## sun1, Sad1 and UNC84 domain containing 1, Danio rerio [E7EZV6]

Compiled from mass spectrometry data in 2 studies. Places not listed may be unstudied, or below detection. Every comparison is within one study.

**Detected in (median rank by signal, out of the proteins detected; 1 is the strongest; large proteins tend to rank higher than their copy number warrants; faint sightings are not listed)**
* larval trunk  #3300 of 5700 (1 study)
* ventricle  #3300 of 5000 (1 study)
* atrium  #3600 of 5300 (1 study)